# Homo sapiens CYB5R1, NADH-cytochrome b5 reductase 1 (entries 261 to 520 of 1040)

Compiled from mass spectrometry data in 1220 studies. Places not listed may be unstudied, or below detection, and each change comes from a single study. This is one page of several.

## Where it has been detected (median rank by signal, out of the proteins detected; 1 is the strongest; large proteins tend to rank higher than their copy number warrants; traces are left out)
• JJN-3 cells  #1600 of 8400 (1 study)
• dermal fibroblasts  #1300 of 5300 (10 studies, middle half 990 to 1600)
• D283 Med cells  #1700 of 9600 (1 study)
• N/TERT keratinocytes  #1200 of 4700 (1 study)
• naive T cells  #1300 of 5400 (1 study)
• dermis  #900 of 2500 (2 studies, 810 to 1000)
• decidua  #790 of 1900 (1 study)
• mobilized peripheral blood CD34+ cells  #1700 of 8300 (1 study)
• glomerulus  #780 of 1800 (5 studies, 400 to 1000)
• tumor  #1400 of 6200 (1 study)
• AsPC-1 cells  #1500 of 6700 (1 study)
• pericytes (Homo sapiens with Severe acute respiratory syndrome coronavirus 2)  #1500 of 6500 (1 study)
• MDA-MB-231-LM2 cells  #1400 of 5600 (1 study)
• HaCaT cells  #1200 of 3900 (7 studies, 130 to 2500)
• BT-549 cells  #1500 of 7000 (3 studies, 1400 to 2100)
• bronchoalveolar lavage fluid  #1300 of 4600 (1 study)
• U-87 MG cells  #1300 of 5200 (4 studies, 1100 to 1500)
• GAMG cells  #1500 of 7000 (2 studies, 1200 to 1900)
• HFF-1 cells  #1300 of 4700 (4 studies, 910 to 1800)
• AML blasts  #1400 of 5800 (2 studies, 1400 to 1500)
• DKFZ-BT66 cells  #1400 of 5700 (1 study)
• adrenal medulla  #920 of 2400 (1 study)
• PNT1A cells  #1400 of 5300 (1 study)
• H441 cells  #1600 of 7600 (3 studies, 840 to 2400)
• 451Lu cells  #1200 of 4000 (1 study)
• acute myeloid leukemia cells  #1200 of 4300 (1 study)
• Tig120 fibroblasts  #1100 of 3500 (1 study)
• low-grade serous ovarian cancer cells  #1100 of 3400 (1 study)
• HGEK-16 gingival keratinocytes  #1100 of 3100 (1 study)
• entorhinal cortex  #1300 of 4800 (1 study)
• OV81.2 cells  #1600 of 7200 (1 study)
• SU.86.86 cells  #1700 of 7900 (1 study)
• MCF-7 cells  #1300 of 4800 (26 studies, middle half 1100 to 1800)
• kidney endothelial cells  #1800 of 8500 (1 study)
• bladder cancer cell lines  #1300 of 4900 (1 study)
• KM12C cells  #1600 of 6800 (1 study)
• iPSC-derived astrocytes (Homo sapiens with JC polyomavirus)  #1700 of 7600 (1 study)
• prostate cancer cells  #1600 of 7100 (3 studies, 450 to 2400)
• pancreatic tumor  #1400 of 5100 (4 studies, 920 to 1800)
• urothelial cells (Homo sapiens with BK polyomavirus)  #1700 of 7500 (1 study)
• MM.1S cells  #1500 of 5600 (8 studies, middle half 1200 to 2200)
• HUVEC  #1600 of 6500 (5 studies, 1400 to 2100)
• trigeminal ganglion  #940 of 2300 (1 study)
• JHOC-5 cells  #1600 of 6900 (2 studies, 1300 to 2000)
• mature scar  #740 of 1400 (1 study)
• RD cells (Homo sapiens with Enterovirus A71)  #1000 of 2600 (1 study)
• vertebra  #1500 of 5700 (1 study)
• rectal cancer  #1200 of 4000 (1 study)
• iPSC-derived cardioids  #1300 of 4600 (1 study)
• alveolar type 2 epithelial cells  #1000 of 2600 (1 study)
• white matter  #1200 of 3600 (3 studies, 920 to 1300)
• peripheral blood leukocytes  #1300 of 4100 (1 study)
• SK-MEL-147 cells  #1800 of 8000 (1 study)
• BJ fibroblasts  #990 of 2500 (1 study)
• leukemic stem/progenitor cells  #1800 of 7800 (1 study)
• WM239A cells  #1700 of 7200 (1 study)
• endometrial organoids  #650 of 1100 (1 study)
• bone marrow plasma cells  #1400 of 4900 (2 studies, 1100 to 1700)
• breast cell lines  #970 of 2300 (1 study)
• memory T cells  #1500 of 5500 (1 study)
• ovarian tumor  #1700 of 7300 (3 studies, 550 to 1800)
• HBEC3-KT cells  #1400 of 4600 (1 study)
• SCC13 cells  #1300 of 4400 (1 study)
• CuFi-5 cells  #1200 of 3700 (1 study)
• JSQ-3 cells  #1200 of 3300 (1 study)
• fibroblastic foci  #1100 of 2700 (1 study)
• MRC-5 cells  #1400 of 4700 (2 studies, 840 to 2000)
• lung endothelial cells  #1900 of 8500 (1 study)
• urothelial cells  #1800 of 7500 (1 study)
• CD4+ T cells  #1800 of 7700 (3 studies, 1500 to 3500)
• ARPE-19 cells  #1700 of 6600 (2 studies, 1300 to 2100)
• skeletal muscle myotubes  #1200 of 3400 (2 studies, 1100 to 1300)
• CD34+ hematopoietic stem/progenitor cells  #1700 of 7000 (1 study)
• NCI-H2030 cells  #1600 of 5600 (2 studies, 1200 to 1900)
• differentiated neurons  #1200 of 3200 (1 study)
• KMS-34 cells  #1400 of 4700 (1 study)
• bone marrow stromal stem cells  #1300 of 3700 (1 study)
• KM12SM cells  #1700 of 6700 (1 study)
• intermediate monocytes  #1400 of 4100 (1 study)
• KURAMOCHI cells  #1500 of 5100 (1 study)
• peripheral blood leukemia cells  #1600 of 5600 (3 studies, 1500 to 1600)
• medulloblastoma tumor  #1900 of 8300 (1 study)
• B cells  #1500 of 4900 (2 studies, 1400 to 1500)
• Ishikawa cells  #1600 of 5400 (2 studies, 1400 to 1700)
• THP-1 macrophages (Homo sapiens with Vaccinia virus)  #1800 of 7200 (1 study)
• stem cell-derived islets  #1500 of 4700 (1 study)
• thrombus  #1000 of 2300 (1 study)
• hippocampus  #1400 of 4200 (3 studies, 1200 to 2100)
• oral squamous cell carcinoma tissue  #880 of 1700 (1 study)
• blood  #1200 of 3400 (1 study)
• bone marrow stromal cells  #1100 of 2800 (2 studies, 610 to 1700)
• A431 cells  #1900 of 7900 (3 studies, 480 to 2600)
• high-grade glioma  #1300 of 3500 (2 studies, 1100 to 1400)
• iPSC-derived myoblasts  #1600 of 5700 (1 study)
• mature monocyte-derived dendritic cells  #1300 of 3800 (1 study)
• CD8+ CAR-T cells  #1700 of 6400 (1 study)
• OECM-1 cells  #1800 of 6700 (1 study)
• gastric tumor stroma  #860 of 1500 (1 study)
• cervical squamous cell carcinoma cells  #1800 of 6300 (1 study)
• 3D bone model  #1300 of 3300 (1 study)
• monocyte-derived mature dendritic cells  #1400 of 3900 (1 study)
• cortical organoids  #1600 of 4900 (4 studies, 920 to 1800)
• bone marrow  #1400 of 3800 (2 studies, 1200 to 1600)
• ovary  #1400 of 3600 (2 studies, 1300 to 1400)
• peripheral blood AML blasts  #1700 of 5500 (1 study)
• Huh7 cells  #2000 of 7400 (9 studies, middle half 1200 to 2200)
• skull  #1500 of 4200 (2 studies, 1300 to 1600)
• granulosa cells  #1500 of 4000 (4 studies, 1100 to 2400)
• BE(2)-C cells  #2000 of 7400 (1 study)
• ReN-derived astrocytes  #1100 of 2300 (1 study)
• colon  #1500 of 4400 (7 studies, 1000 to 2500)
• SK-MEL-239 cells  #1600 of 4700 (1 study)
• U251 cells  #1700 of 5400 (3 studies, 1400 to 1700)
• brain organoids (Homo sapiens with Oropouche virus)  #1700 of 5200 (1 study)
• skin fibroblasts  #1500 of 4100 (9 studies, middle half 820 to 1700)
• MDA-MB-231 cells  #1600 of 4900 (29 studies, middle half 1100 to 2000)
• tonsil  #1700 of 5000 (1 study)
• peripheral blood mononuclear cells  #1800 of 6100 (4 studies, 530 to 2300)
• H1299 cells  #2000 of 7500 (2 studies, 1400 to 2600)
• cultured breast cell line  #2000 of 6900 (1 study)
• AML cells  #1800 of 5800 (4 studies, 1200 to 2300)
• blood neutrophils  #1500 of 3900 (8 studies, middle half 1300 to 1600)
• aortic endothelial cells  #1900 of 6100 (2 studies, 1600 to 2200)
• embryo  #830 of 1200 (1 study)
• monocyte-derived mature dendritic cells (Homo sapiens with Human alphaherpesvirus 1)  #1500 of 3900 (1 study)
• frontal cortex  #1500 of 3900 (4 studies, 1200 to 2100)
• LX-2 cells  #2000 of 7300 (2 studies, 2000 to 2100)
• Huh7 cells (Homo sapiens with Severe acute respiratory syndrome coronavirus 2)  #2100 of 7600 (1 study)
• HepG2 cells  #2000 of 6700 (17 studies, middle half 1700 to 2500)
• adrenal gland  #1900 of 6300 (3 studies, 400 to 2300)
• pancreatic stellate cells  #1600 of 4200 (1 study)
• OVCAR-8 cells  #1900 of 6300 (2 studies, 1300 to 2600)
• brain endothelial cells  #2300 of 8500 (1 study)
• T cells  #1700 of 4600 (4 studies, 1400 to 2200)
• AMO-1 cells  #1800 of 5300 (1 study)
• OPM-2 cells  #2200 of 8100 (1 study)
• monocytes  #1300 of 2900 (2 studies, 750 to 1900)
• skin-derived mast cells  #1600 of 4100 (1 study)
• RPMI-8226 cells  #2000 of 6200 (2 studies, 1800 to 2100)
• MV4-11 cells  #2000 of 6700 (5 studies, 1700 to 3300)
• dermal lymphatic endothelial cells  #1700 of 4600 (1 study)
• telencephalic organoids  #1900 of 5900 (1 study)
• medulloblastoma  #2200 of 7700 (2 studies, 1900 to 2500)
• SaOS-2 cells  #1900 of 5400 (2 studies, 1100 to 2600)
• tear fluid  #1400 of 3200 (2 studies, 1100 to 1800)
• intracellular in epithelial cells (Pseudomonas aeruginosa with Homo sapiens)  #1600 of 4200 (1 study)
• THP-1 macrophages  #1800 of 5200 (6 studies, 1100 to 2900)
• gingival crevicular fluid (Homo sapiens with microbial community)  #1300 of 2500 (1 study)
• gastric cancer cell lines  #2200 of 7500 (1 study)
• glioblastoma cells  #1500 of 3600 (7 studies, 620 to 2400)
• 1321N1 cells  #2600 of 11000 (1 study)
• dentate gyrus  #1800 of 4900 (1 study)
• cytotrophoblast progenitor cells  #1400 of 2900 (1 study)
• KCNR cells  #2400 of 8700 (1 study)
• umbilical vein endothelial cells  #1900 of 5600 (4 studies, 1600 to 2400)
• sputum  #1100 of 1900 (2 studies, 950 to 1300)
• H4 cells  #1800 of 5100 (1 study)
• gastric tumor tissue immune cells  #1000 of 1600 (1 study)
• cerebellum  #1600 of 3700 (5 studies, 960 to 2300)
• H460 cells  #2100 of 6500 (1 study)
• SF188 cells  #1400 of 2800 (1 study)
• internal thoracic artery endothelial cells  #1400 of 3000 (1 study)
• bone marrow mesenchymal stem cells  #1600 of 4000 (3 studies, 510 to 2100)
• mesenchymal stem cells  #1800 of 4800 (4 studies, 380 to 3000)
• regulatory T cells  #1500 of 3100 (1 study)
• A549 cells (Homo sapiens with Influenza A virus)  #2200 of 7100 (4 studies, 1800 to 2600)
• induced regulatory T cells  #1600 of 3500 (1 study)
• KM12L4a cells  #2000 of 5600 (1 study)
• medulla oblongata  #1400 of 2900 (1 study)
• sensorimotor cortex  #1500 of 3200 (1 study)
• conventional CD4+ T cells  #1400 of 3000 (1 study)
• CD3+ T cells  #1500 of 3100 (1 study)
• colorectal cancer organoids  #2100 of 6300 (2 studies, 1300 to 2900)
• podocytes  #1400 of 2700 (2 studies, 1300 to 1500)
• mature monocyte-derived dendritic cells (Homo sapiens with human herpesvirus 2)  #1600 of 3800 (1 study)
• thyroid  #1200 of 1900 (3 studies, 1100 to 1200)
• MEG-01 cells  #2300 of 7300 (2 studies, 570 to 4000)
• esophageal epithelium  #1300 of 2500 (1 study)
• mature monocyte-derived dendritic cells (Homo sapiens with human herpesvirus 1)  #1600 of 3800 (1 study)
• SK-N-SH cells (Homo sapiens with Severe acute respiratory syndrome coronavirus 2)  #1800 of 4600 (1 study)
• Hep3B2.1-7 cells  #2200 of 6600 (1 study)
• HFFF-TERT fibroblasts  #2200 of 6900 (2 studies, 1800 to 2700)
• RPE1 cells  #1900 of 5100 (2 studies, 1800 to 2100)
• HPNE cells  #1900 of 4900 (1 study)
• parietal cortex  #1600 of 3700 (1 study)
• HFFF2 cells  #2200 of 6700 (1 study)
• iPSC-derived midbrain progenitor cells  #2200 of 6700 (1 study)
• cerebral organoids  #2100 of 6100 (7 studies, 1800 to 4400)
• enteroids  #2100 of 6300 (1 study)
• HEK293 cells  #2200 of 6500 (40 studies, middle half 1700 to 2700)
• jejunal enterocytes  #2100 of 6200 (1 study)
• H4 neuroglioma cells  #1600 of 3500 (1 study)
• HT-29 cells  #2500 of 8300 (4 studies, 1200 to 4000)
• circulating osteoprogenitor cells  #1400 of 2900 (1 study)
• neutrophils  #1500 of 3100 (4 studies, 1400 to 1800)
• Hs 766T cells  #1400 of 2700 (1 study)
• NUGC-4 cells  #1300 of 2300 (1 study)
• Caco-2 cells  #2200 of 6300 (2 studies, 1800 to 2500)
• monocyte-derived mature dendritic cells (Homo sapiens with Human alphaherpesvirus 2)  #1700 of 3900 (1 study)
• embryoid bodies  #2700 of 9500 (1 study)
• Panc-1 cells  #2200 of 6600 (5 studies, 1500 to 4100)
• iPSC-derived podocytes  #1600 of 3400 (1 study)
• LPS141 cells  #2300 of 6600 (1 study)
• middle temporal gyrus  #1600 of 3200 (1 study)
• HEK293T cells (Homo sapiens with Severe acute respiratory syndrome coronavirus 2)  #2000 of 5200 (1 study)
• prostate  #1400 of 2500 (3 studies, 700 to 1500)
• HEK293T cells  #2100 of 5700 (34 studies, middle half 1900 to 2600)
• osteosarcoma cells  #2300 of 7100 (1 study)
• meibomian gland carcinoma cells  #1700 of 3800 (1 study)
• K562 cells  #2200 of 6500 (18 studies, middle half 1700 to 2500)
• MO3.13 cells  #1600 of 3200 (1 study)
• pleura  #2100 of 5500 (1 study)
• MDA-MB-468 cells  #2100 of 5600 (5 studies, 1100 to 2600)
• CFPAC-1 cells  #1300 of 2300 (1 study)
• monocyte-derived dendritic cells  #1300 of 2100 (1 study)
• Huh1 cells  #2200 of 5900 (2 studies, 2100 to 2200)
• Panc 10.05 cells  #2100 of 5500 (1 study)
• VCaP cells  #2200 of 6300 (2 studies, 1800 to 2700)
• pancreatic duct-like organoids  #2000 of 5200 (2 studies, 1900 to 2200)
• HK-2 cells  #1900 of 4600 (2 studies, 1200 to 2700)
• HFFF-TERT fibroblasts (Homo sapiens with Vaccinia virus)  #2400 of 6900 (2 studies, 1900 to 2800)
• AC16 cells  #2300 of 6500 (2 studies, 2100 to 2500)
• anus  #1400 of 2600 (1 study)
• HPAF-II cells  #2000 of 4900 (1 study)
• SH-SY5Y cells  #2500 of 7500 (11 studies, middle half 2200 to 3200)
• coronary artery endothelial cells  #1700 of 3400 (2 studies, 1400 to 1900)
• colon mucosa  #1800 of 3700 (4 studies, 1600 to 1900)
• HEL cells  #2100 of 5500 (1 study)
• SET-2 cells  #2200 of 5900 (1 study)
• colon goblet cells  #2400 of 6800 (1 study)
• temporal lobe  #1800 of 3800 (1 study)
• Mast97 cells  #2700 of 8700 (1 study)
• AGS cells  #2100 of 5300 (3 studies, 860 to 2400)
• bone marrow reticulocytes  #1200 of 1700 (1 study)
• BxPC-3 cells  #1700 of 3400 (2 studies, 1600 to 1800)
• colorectal adenoma  #2100 of 5200 (2 studies, 1800 to 2400)
• HEK293A cells  #1900 of 4400 (1 study)
• iPSC-derived neural cells  #2700 of 8300 (1 study)
• metastatic tumor  #1300 of 2100 (1 study)
• giant cell tumor of bone cells  #2500 of 7000 (1 study)
• hepatic progenitor cells  #1700 of 3400 (1 study)
• MAST109 cells  #2800 of 8700 (1 study)
• hTERT RPE-1 cells  #2500 of 7100 (3 studies, 1700 to 4600)
• T-REx-293 cells  #2500 of 7100 (2 studies, 2300 to 2700)
• T24 cells  #2600 of 7700 (2 studies, 2100 to 3100)
• A549 cells (Homo sapiens with Severe acute respiratory syndrome coronavirus 2)  #2200 of 5500 (2 studies)
• A549 cells  #2400 of 6700 (22 studies, middle half 2100 to 2800)
• HBLAK cells  #1500 of 2400 (1 study)
• colorectal tumor  #2100 of 5100 (4 studies, 1700 to 3200)
• TEX cells  #2400 of 6800 (1 study)
• tumor-associated macrophages  #2000 of 4700 (2 studies, 960 to 3100)
• pancreatic stroma  #1300 of 2000 (1 study)
• DKFZ-BT40 cells  #2200 of 5600 (1 study)
• RKO cells  #2300 of 5900 (7 studies, 1600 to 3200)
• C3A cells  #1800 of 3400 (1 study)
• NCI-H1975 cells  #2700 of 7900 (1 study)
• A375 cells  #2300 of 6000 (12 studies, middle half 2000 to 2700)
• SK-HEP-1 cells  #1800 of 3600 (1 study)
• GSC456 glioblastoma stem cells  #2500 of 7000 (1 study)
• jejunal mucosa  #2400 of 6400 (1 study)